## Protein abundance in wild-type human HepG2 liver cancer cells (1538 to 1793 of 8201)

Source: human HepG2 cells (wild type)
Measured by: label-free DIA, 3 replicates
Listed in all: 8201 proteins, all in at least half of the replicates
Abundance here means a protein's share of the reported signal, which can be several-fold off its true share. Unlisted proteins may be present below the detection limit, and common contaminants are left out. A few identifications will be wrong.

| rank | symbol | protein id | protein name | amount (ppm) |
| --- | --- | --- | --- | --- |
| 1538 | HMOX1 | P09601 | Heme oxygenase 1 | 97 |
| 1539 | TIMM13 | Q9Y5L4 | Mitochondrial import inner membrane translocase subunit Tim13 | 97 |
| 1540 | SNRPB2 | P08579 | U2 small nuclear ribonucleoprotein B'' | 97 |
| 1541 | MRPL53 | Q96EL3 | Large ribosomal subunit protein mL53 | 96 |
| 1542 | FTL | P02792 | Ferritin light chain | 96 |
| 1543 | RAE1 | P78406 | mRNA export factor RAE1 | 96 |
| 1544 | RUFY1 | Q96T51 | RUN and FYVE domain-containing protein 1 | 96 |
| 1545 | ADSS2 | P30520 | Adenylosuccinate synthetase isozyme 2 | 96 |
| 1546 | SNX2 | O60749 | Sorting nexin-2 | 96 |
| 1547 | KIAA1217 | Q5T5P2 | Sickle tail protein homolog | 96 |
| 1548 | UTP4 | Q969X6 | U3 small nucleolar RNA-associated protein 4 homolog | 96 |
| 1549 | NOP9 | Q86U38 | Nucleolar protein 9 | 96 |
| 1550 | RABGAP1L | A0A804HKD7 | Rab GTPase-activating protein 1-like | 96 |
| 1551 | SRSF5 | Q13243 | Serine/arginine-rich splicing factor 5 | 95 |
| 1552 | PIH1D1 | Q9NWS0 | PIH1 domain-containing protein 1 | 95 |
| 1553 | WWOX | Q9NZC7 | WW domain-containing oxidoreductase | 95 |
| 1554 | RDX | P35241 | Radixin | 95 |
| 1555 | PTMA | P06454 | Prothymosin alpha | 95 |
| 1556 | CRKL | P46109 | Crk-like protein | 95 |
| 1557 | CLUH | A0A494C0R8 | Clustered mitochondria protein homolog | 95 |
| 1558 | RTN3 | O95197 | Reticulon-3 | 95 |
| 1559 | HIBADH | P31937 | 3-hydroxyisobutyrate dehydrogenase, mitochondrial | 95 |
| 1560 | LIN7C | Q9NUP9 | Protein lin-7 homolog C | 95 |
| 1561 | POLDIP2 | Q9Y2S7 | Polymerase delta-interacting protein 2 | 95 |
| 1562 | SUGT1 | Q9Y2Z0 | Protein SGT1 homolog | 95 |
| 1563 | RBBP9 | O75884 | Serine hydrolase RBBP9 | 95 |
| 1564 | DOCK4 | Q8N1I0 | Dedicator of cytokinesis protein 4 | 94 |
| 1565 | GRSF1 | Q12849 | G-rich sequence factor 1 | 94 |
| 1566 | SRC | P12931 | Proto-oncogene tyrosine-protein kinase Src | 94 |
| 1567 | PFAS | O15067 | Phosphoribosylformylglycinamidine synthase | 94 |
| 1568 | ERH | P84090 | Enhancer of rudimentary homolog | 94 |
| 1569 | SF3B5 | Q9BWJ5 | Splicing factor 3B subunit 5 | 94 |
| 1570 | LETM1 | O95202 | Mitochondrial proton/calcium exchanger protein | 93 |
| 1571 | ROMO1 | P60602 | Reactive oxygen species modulator 1 | 93 |
| 1572 | TMEM43 | Q9BTV4 | Transmembrane protein 43 | 93 |
| 1573 | SACM1L | Q9NTJ5 | Phosphatidylinositol-3-phosphatase SAC1 | 93 |
| 1574 | PARD6B | Q9BYG5 | Partitioning defective 6 homolog beta | 93 |
| 1575 | VPS33A | Q96AX1 | Vacuolar protein sorting-associated protein 33A | 93 |
| 1576 | ARG2 | P78540 | Arginase-2, mitochondrial | 93 |
| 1577 | MCM4 | P33991 | DNA replication licensing factor MCM4 | 93 |
| 1578 | SMC1A | Q14683 | Structural maintenance of chromosomes protein 1A | 93 |
| 1579 | MTF2 | Q9Y483 | Metal-response element-binding transcription factor 2 | 93 |
| 1580 | TOR1AIP1 | Q5JTV8 | Torsin-1A-interacting protein 1 | 93 |
| 1581 | BAG6 | A0A7P0MQS5 | Large proline-rich protein BAG6 | 93 |
| 1582 | SRRM1 | A0A994J4Y3 | Serine/arginine repetitive matrix protein 1 | 93 |
| 1583 | REEP5 | Q00765 | Receptor expression-enhancing protein 5 | 93 |
| 1584 | PELP1 | C9JFV4 | Proline-, glutamic acid- and leucine-rich protein 1 | 93 |
| 1585 | NUDT3 | O95989 | Diphosphoinositol polyphosphate phosphohydrolase 1 | 93 |
| 1586 | HEXB | P07686 | Beta-hexosaminidase subunit beta | 92 |
| 1587 | NSUN2 | Q08J23 | RNA cytosine C(5)-methyltransferase NSUN2 | 92 |
| 1588 | PGLS | O95336 | 6-phosphogluconolactonase | 92 |
| 1589 | NUDCD2 | Q8WVJ2 | NudC domain-containing protein 2 | 92 |
| 1590 | SRPK1 | Q96SB4 | SRSF protein kinase 1 | 92 |
| 1591 | RPF2 | Q9H7B2 | Ribosome production factor 2 homolog | 92 |
| 1592 | ANKRD28 | O15084 | Serine/threonine-protein phosphatase 6 regulatory ankyrin repeat subunit A | 92 |
| 1593 | SMYD3 | Q9H7B4 | Histone-lysine N-methyltransferase SMYD3 | 92 |
| 1594 | CHCHD3 | Q9NX63 | MICOS complex subunit MIC19 | 92 |
| 1595 | NDUFA8 | P51970 | NADH dehydrogenase [ubiquinone] 1 alpha subcomplex subunit 8 | 92 |
| 1596 | SUGP2 | Q8IX01 | SURP and G-patch domain-containing protein 2 | 92 |
| 1597 | OSBPL11 | Q9BXB4 | Oxysterol-binding protein-related protein 11 | 92 |
| 1598 | BCAS2 | O75934 | Pre-mRNA-splicing factor SPF27 | 92 |
| 1599 | CYP27A1 | Q02318 | Sterol 26-hydroxylase, mitochondrial | 92 |
| 1600 | PIR | O00625 | Pirin | 92 |
| 1601 | PPIC | P45877 | Peptidyl-prolyl cis-trans isomerase C | 92 |
| 1602 | ISOC2 | Q96AB3 | Isochorismatase domain-containing protein 2 | 91 |
| 1603 | HK2 | P52789 | Hexokinase-2 | 91 |
| 1604 | NSDHL | Q15738 | Sterol-4-alpha-carboxylate 3-dehydrogenase, decarboxylating | 91 |
| 1605 | NDUFS5 | O43920 | NADH dehydrogenase [ubiquinone] iron-sulfur protein 5 | 91 |
| 1606 | ARHGAP1 | Q07960 | Rho GTPase-activating protein 1 | 91 |
| 1607 | FAM136A | Q96C01 | Protein FAM136A | 91 |
| 1608 | EHD1 | Q9H4M9 | EH domain-containing protein 1 | 91 |
| 1609 | COA3 | Q9Y2R0 | Cytochrome c oxidase assembly factor 3 homolog, mitochondrial | 91 |
| 1610 | DNAJA3 | Q96EY1 | DnaJ homolog subfamily A member 3, mitochondrial | 91 |
| 1611 | ALG12 | Q9BV10 | Dol-P-Man:Man(7)GlcNAc(2)-PP-Dol alpha-1,6-mannosyltransferase | 91 |
| 1612 | ISYNA1 | Q9NPH2 | Inositol-3-phosphate synthase 1 | 91 |
| 1613 | G3BP2 | Q9UN86 | Ras GTPase-activating protein-binding protein 2 | 91 |
| 1614 | SCARB1 | B7ZKQ9 | Scavenger receptor class B member 1 | 91 |
| 1615 | PPAN-P2RY11 | A0A0B4J1V8 | HCG2039996 | 90 |
| 1616 | PRPSAP1 | Q14558 | Phosphoribosyl pyrophosphate synthase-associated protein 1 | 90 |
| 1617 | PRPF6 | O94906 | Pre-mRNA-processing factor 6 | 90 |
| 1618 | CKAP5 | Q14008 | Cytoskeleton-associated protein 5 | 90 |
| 1619 | H1-4 | P10412 | Histone H1.4 | 90 |
| 1620 | MCM6 | Q14566 | DNA replication licensing factor MCM6 | 90 |
| 1621 | RAB21 | Q9UL25 | Ras-related protein Rab-21 | 90 |
| 1622 | WDR12 | Q9GZL7 | Ribosome biogenesis protein WDR12 | 90 |
| 1623 | MRPL50 | Q8N5N7 | Large ribosomal subunit protein mL50 | 90 |
| 1624 | PDLIM5 | Q96HC4 | PDZ and LIM domain protein 5 | 90 |
| 1625 | SLC38A2 | Q96QD8 | Sodium-coupled neutral amino acid symporter 2 | 90 |
| 1626 | PCNP | Q8WW12 | PEST proteolytic signal-containing nuclear protein | 90 |
| 1627 | NUDCD1 | Q96RS6 | NudC domain-containing protein 1 | 90 |
| 1628 | FXN | Q16595 | Frataxin, mitochondrial | 90 |
| 1629 | MRPL47 | Q9HD33 | Large ribosomal subunit protein uL29m | 89 |
| 1630 | ROCK2 | O75116 | Rho-associated protein kinase 2 | 89 |
| 1631 | ATXN2L | Q8WWM7 | Ataxin-2-like protein | 89 |
| 1632 | OPLAH | O14841 | 5-oxoprolinase | 89 |
| 1633 | HSDL1 | Q3SXM5 | Inactive hydroxysteroid dehydrogenase-like protein 1 | 89 |
| 1634 | RPA1 | P27694 | Replication protein A 70 kDa DNA-binding subunit | 89 |
| 1635 | EIF4A2 | Q14240 | Eukaryotic initiation factor 4A-II | 89 |
| 1636 | SQSTM1 | Q13501 | Sequestosome-1 | 89 |
| 1637 | HEATR1 | Q9H583 | HEAT repeat-containing protein 1 | 89 |
| 1638 | MLEC | Q14165 | Malectin | 89 |
| 1639 | PAK2 | Q13177 | Serine/threonine-protein kinase PAK 2 | 89 |
| 1640 | ENOPH1 | Q9UHY7 | Enolase-phosphatase E1 | 89 |
| 1641 | LYAR | Q9NX58 | Cell growth-regulating nucleolar protein | 89 |
| 1642 | EIF2B1 | Q14232 | Translation initiation factor eIF2B subunit alpha | 88 |
| 1643 | COX6B1 | P14854 | Cytochrome c oxidase subunit 6B1 | 88 |
| 1644 | MRPS2 | Q9Y399 | Small ribosomal subunit protein uS2m | 88 |
| 1645 | IDE | A0A3B3ISG5 | Insulin-degrading enzyme | 88 |
| 1646 | IFT56 | A0AVF1 | Intraflagellar transport protein 56 | 88 |
| 1647 | STRN3 | Q13033 | Striatin-3 | 88 |
| 1648 | SNX3 | O60493 | Sorting nexin-3 | 88 |
| 1649 | PGM2 | Q96G03 | Phosphopentomutase | 88 |
| 1650 | RHOB | P62745 | Rho-related GTP-binding protein RhoB | 88 |
| 1651 | MRPS27 | Q92552 | Small ribosomal subunit protein mS27 | 88 |
| 1652 | CTIF | O43310 | CBP80/20-dependent translation initiation factor | 88 |
| 1653 | SAMHD1 | Q9Y3Z3 | Deoxynucleoside triphosphate triphosphohydrolase SAMHD1 | 88 |
| 1654 | NOMO1 | Q15155 | BOS complex subunit NOMO1 | 88 |
| 1655 | GMPR2 | Q9P2T1 | GMP reductase 2 | 88 |
| 1656 | PFN2 | G5E9Q6 | Profilin | 88 |
| 1657 | SEC23IP | Q9Y6Y8 | SEC23-interacting protein | 87 |
| 1658 | NIT2 | Q9NQR4 | Omega-amidase NIT2 | 87 |
| 1659 | DNAJA2 | O60884 | DnaJ homolog subfamily A member 2 | 87 |
| 1660 | GCDH | Q92947 | Glutaryl-CoA dehydrogenase, mitochondrial | 87 |
| 1661 | SDHB | P21912 | Succinate dehydrogenase [ubiquinone] iron-sulfur subunit, mitochondrial | 87 |
| 1662 | TMX1 | Q9H3N1 | Thioredoxin-related transmembrane protein 1 | 87 |
| 1663 | TMEM33 | P57088 | Transmembrane protein 33 | 87 |
| 1664 | ASAH1 | Q13510 | Acid ceramidase | 87 |
| 1665 | COG6 | Q9Y2V7 | Conserved oligomeric Golgi complex subunit 6 | 87 |
| 1666 | IQCB1 | Q15051 | IQ calmodulin-binding motif-containing protein 1 | 87 |
| 1667 | PRKACA | P17612 | cAMP-dependent protein kinase catalytic subunit alpha | 87 |
| 1668 | LUC7L3 | O95232 | Luc7-like protein 3 | 87 |
| 1669 | NCBP1 | Q09161 | Nuclear cap-binding protein subunit 1 | 87 |
| 1670 | EFR3A | Q14156 | Protein EFR3 homolog A | 87 |
| 1671 | AAK1 | A0A096LP25 | AP2-associated protein kinase 1 | 87 |
| 1672 | USP11 | P51784 | Ubiquitin carboxyl-terminal hydrolase 11 | 87 |
| 1673 | NRAS | P01111 | GTPase NRas | 87 |
| 1674 | FXR1 | A0A8V8TMQ1 | RNA-binding protein FXR1 | 87 |
| 1675 | KLC1 | G3V5R9 | Kinesin light chain | 87 |
| 1676 | SAP18 | O00422 | Histone deacetylase complex subunit SAP18 | 87 |
| 1677 | RNPEP | Q9H4A4 | Aminopeptidase B | 86 |
| 1678 | ADH6 | P28332 | Alcohol dehydrogenase 6 | 86 |
| 1679 | SCAF8 | Q9UPN6 | SR-related and CTD-associated factor 8 | 86 |
| 1680 | TSR1 | Q2NL82 | Pre-rRNA-processing protein TSR1 homolog | 86 |
| 1681 | EMG1 | Q92979 | Ribosomal RNA small subunit methyltransferase NEP1 | 86 |
| 1682 | NDUFB8 | O95169 | NADH dehydrogenase [ubiquinone] 1 beta subcomplex subunit 8, mitochondrial | 86 |
| 1683 | CLK3 | P49761 | Dual specificity protein kinase CLK3 | 86 |
| 1684 | DCTN1 | Q14203 | Dynactin subunit 1 | 86 |
| 1685 | DNAJC7 | Q99615 | DnaJ homolog subfamily C member 7 | 86 |
| 1686 | NCAPD2 | Q15021 | Condensin complex subunit 1 | 86 |
| 1687 | WDR70 | Q9NW82 | WD repeat-containing protein 70 | 86 |
| 1688 | PLOD2 | O00469 | Procollagen-lysine,2-oxoglutarate 5-dioxygenase 2 | 86 |
| 1689 | A0A8I5KWQ7 | A0A8I5KWQ7 | Krev interaction trapped protein 1 | 86 |
| 1690 | MTIF3 | Q9H2K0 | Translation initiation factor IF-3, mitochondrial | 86 |
| 1691 | GET3 | O43681 | ATPase GET3 | 86 |
| 1692 | SKIC3 | Q6PGP7 | Superkiller complex protein 3 | 86 |
| 1693 | ACAA1 | P09110 | 3-ketoacyl-CoA thiolase, peroxisomal | 86 |
| 1694 | CERS2 | Q96G23 | Ceramide synthase 2 | 86 |
| 1695 | MTX2 | O75431 | Metaxin-2 | 86 |
| 1696 | EDF1 | O60869 | Endothelial differentiation-related factor 1 | 85 |
| 1697 | POLR3D | P05423 | DNA-directed RNA polymerase III subunit RPC4 | 85 |
| 1698 | GALNT2 | Q10471 | Polypeptide N-acetylgalactosaminyltransferase 2 | 85 |
| 1699 | NHP2 | Q9NX24 | H/ACA ribonucleoprotein complex subunit 2 | 85 |
| 1700 | F11R | Q9Y624 | Junctional adhesion molecule A | 85 |
| 1701 | AP3B1 | O00203 | AP-3 complex subunit beta-1 | 85 |
| 1702 | CARM1 | Q86X55 | Histone-arginine methyltransferase CARM1 | 85 |
| 1703 | TTC28 | Q96AY4 | Tetratricopeptide repeat protein 28 | 85 |
| 1704 | ZYX | Q15942 | Zyxin | 85 |
| 1705 | MCAM | P43121 | Cell surface glycoprotein MUC18 | 85 |
| 1706 | RAB32 | Q13637 | Ras-related protein Rab-32 | 85 |
| 1707 | BYSL | Q13895 | Bystin | 85 |
| 1708 | DRG2 | P55039 | Developmentally-regulated GTP-binding protein 2 | 85 |
| 1709 | VPS13A | Q96RL7 | Intermembrane lipid transfer protein VPS13A | 85 |
| 1710 | MRPS18B | Q9Y676 | Small ribosomal subunit protein mS40 | 85 |
| 1711 | SH3BP2 | P78314 | SH3 domain-binding protein 2 | 84 |
| 1712 | PTPN1 | P18031 | Tyrosine-protein phosphatase non-receptor type 1 | 84 |
| 1713 | LYPLA1 | O75608 | Acyl-protein thioesterase 1 | 84 |
| 1714 | CDS2 | O95674 | Phosphatidate cytidylyltransferase 2 | 84 |
| 1715 | PPIG | Q13427 | Peptidyl-prolyl cis-trans isomerase G | 84 |
| 1716 | AP1B1 | Q10567 | AP-1 complex subunit beta-1 | 84 |
| 1717 | TM9SF3 | Q9HD45 | Transmembrane 9 superfamily member 3 | 84 |
| 1718 | CSDE1 | O75534 | Cold shock domain-containing protein E1 | 84 |
| 1719 | MAPK14 | Q16539 | Mitogen-activated protein kinase 14 | 84 |
| 1720 | HLA-C | P10321 | HLA class I histocompatibility antigen, C alpha chain | 84 |
| 1721 | STXBP4 | Q6ZWJ1 | Syntaxin-binding protein 4 | 84 |
| 1722 | MRPL11 | Q9Y3B7 | Large ribosomal subunit protein uL11m | 84 |
| 1723 | AK1 | P00568 | Adenylate kinase isoenzyme 1 | 84 |
| 1724 | GLB1 | P16278 | Beta-galactosidase | 84 |
| 1725 | MRPL43 | Q8N983 | Large ribosomal subunit protein mL43 | 84 |
| 1726 | NAA35 | Q5VZE5 | N-alpha-acetyltransferase 35, NatC auxiliary subunit | 84 |
| 1727 | NDUFB11 | Q9NX14 | NADH dehydrogenase [ubiquinone] 1 beta subcomplex subunit 11, mitochondrial | 84 |
| 1728 | DPM1 | O60762 | Dolichol-phosphate mannosyltransferase subunit 1 | 83 |
| 1729 | FN3K | Q9H479 | Fructosamine-3-kinase | 83 |
| 1730 | ORM1 | P02763 | Alpha-1-acid glycoprotein 1 | 83 |
| 1731 | TXLNG | Q9NUQ3 | Gamma-taxilin | 83 |
| 1732 | NSF | P46459 | Vesicle-fusing ATPase | 83 |
| 1733 | GGH | Q92820 | Gamma-glutamyl hydrolase | 83 |
| 1734 | PHKA2 | P46019 | Phosphorylase b kinase regulatory subunit alpha, liver isoform | 83 |
| 1735 | RANBP2 | P49792 | E3 SUMO-protein ligase RanBP2 | 83 |
| 1736 | ADISSP | Q9GZN8 | Adipose-secreted signaling protein | 83 |
| 1737 | AGFG2 | O95081 | Arf-GAP domain and FG repeat-containing protein 2 | 83 |
| 1738 | SNTB2 | Q13425 | Beta-2-syntrophin | 83 |
| 1739 | EIF4G2 | D3DQV9 | Eukaryotic translation initiation factor 4 gamma 2 | 83 |
| 1740 | ABHD10 | Q9NUJ1 | Palmitoyl-protein thioesterase ABHD10, mitochondrial | 83 |
| 1741 | GOLT1B | Q9Y3E0 | Vesicle transport protein GOT1B | 83 |
| 1742 | RSU1 | Q15404 | Ras suppressor protein 1 | 82 |
| 1743 | ERMP1 | Q7Z2K6 | Endoplasmic reticulum metallopeptidase 1 | 82 |
| 1744 | ADNP | Q9H2P0 | Activity-dependent neuroprotector homeobox protein | 82 |
| 1745 | MZT2B | Q6NZ67 | Mitotic-spindle organizing protein 2B | 82 |
| 1746 | CNPY3 | Q9BT09 | Protein canopy homolog 3 | 82 |
| 1747 | PKN2 | Q16513 | Serine/threonine-protein kinase N2 | 82 |
| 1748 | MAVS | Q7Z434 | Mitochondrial antiviral-signaling protein | 82 |
| 1749 | FERMT2 | Q96AC1 | Fermitin family homolog 2 | 82 |
| 1750 | LSM6 | P62312 | U6 snRNA-associated Sm-like protein LSm6 | 82 |
| 1751 | MTHFD2 | P13995 | Bifunctional methylenetetrahydrofolate dehydrogenase/cyclohydrolase, mitochondrial | 82 |
| 1752 | LAMB2 | P55268 | Laminin subunit beta-2 | 82 |
| 1753 | STX4 | Q12846 | Syntaxin-4 | 82 |
| 1754 | TMEM214 | Q6NUQ4 | Transmembrane protein 214 | 82 |
| 1755 | NDUFB4 | O95168 | NADH dehydrogenase [ubiquinone] 1 beta subcomplex subunit 4 | 82 |
| 1756 | NOLC1 | A0A0A0MRM9 | Nucleolar and coiled-body phosphoprotein 1 | 82 |
| 1757 | SEC24A | O95486 | Protein transport protein Sec24A | 82 |
| 1758 | NAMPT | P43490 | Nicotinamide phosphoribosyltransferase | 82 |
| 1759 | ARL8B | Q9NVJ2 | ADP-ribosylation factor-like protein 8B | 82 |
| 1760 | ILVBL | A1L0T0 | 2-hydroxyacyl-CoA lyase 2 | 81 |
| 1761 | HP1BP3 | Q5SSJ5 | Heterochromatin protein 1-binding protein 3 | 81 |
| 1762 | RFC5 | P40937 | Replication factor C subunit 5 | 81 |
| 1763 | SNRNP27 | Q8WVK2 | U4/U6.U5 small nuclear ribonucleoprotein 27 kDa protein | 81 |
| 1764 | CSTF1 | Q05048 | Cleavage stimulation factor subunit 1 | 81 |
| 1765 | ITPR2 | Q14571 | Inositol 1,4,5-trisphosphate-gated calcium channel ITPR2 | 81 |
| 1766 | PHPT1 | Q9NRX4 | 14 kDa phosphohistidine phosphatase | 81 |
| 1767 | HLTF | Q14527 | Helicase-like transcription factor | 81 |
| 1768 | SNTB1 | Q13884 | Beta-1-syntrophin | 81 |
| 1769 | IDH3A | P50213 | Isocitrate dehydrogenase [NAD] subunit alpha, mitochondrial | 81 |
| 1770 | NUCB1 | Q02818 | Nucleobindin-1 | 81 |
| 1771 | MICAL3 | Q7RTP6 | [F-actin]-monooxygenase MICAL3 | 81 |
| 1772 | HPRT1 | P00492 | Hypoxanthine-guanine phosphoribosyltransferase | 81 |
| 1773 | NCKAP1 | Q9Y2A7 | Nck-associated protein 1 | 81 |
| 1774 | MIX23 | Q4VC31 | Protein MIX23 | 81 |
| 1775 | LANCL1 | O43813 | Glutathione S-transferase LANCL1 | 81 |
| 1776 | GDPD3 | Q7L5L3 | Lysophospholipase D GDPD3 | 81 |
| 1777 | TCF20 | Q9UGU0 | Transcription factor 20 | 81 |
| 1778 | B2M | P61769 | Beta-2-microglobulin | 80 |
| 1779 | CRNKL1 | Q9BZJ0 | Crooked neck-like protein 1 | 80 |
| 1780 | DPP3 | Q9NY33 | Dipeptidyl peptidase 3 | 80 |
| 1781 | LSM7 | Q9UK45 | U6 snRNA-associated Sm-like protein LSm7 | 80 |
| 1782 | DUSP3 | P51452 | Dual specificity protein phosphatase 3 | 80 |
| 1783 | A0A494C100 | A0A494C100 | Cardiolipin synthase (CMP-forming) | 80 |
| 1784 | KTN1 | Q86UP2 | Kinectin | 80 |
| 1785 | UBE4B | O95155 | Ubiquitin conjugation factor E4 B | 80 |
| 1786 | CTNNBL1 | Q8WYA6 | Beta-catenin-like protein 1 | 80 |
| 1787 | NOC2L | Q9Y3T9 | Nucleolar complex protein 2 homolog | 80 |
| 1788 | ACADVL | P49748 | Very long-chain specific acyl-CoA dehydrogenase, mitochondrial | 80 |
| 1789 | RRM1 | P23921 | Ribonucleoside-diphosphate reductase large subunit | 80 |
| 1790 | DDX39A | O00148 | ATP-dependent RNA helicase DDX39A | 80 |
| 1791 | NISCH | Q9Y2I1 | Nischarin | 80 |
| 1792 | AAMDC | Q9H7C9 | Mth938 domain-containing protein | 80 |
| 1793 | ZFR | Q96KR1 | Zinc finger RNA-binding protein | 80 |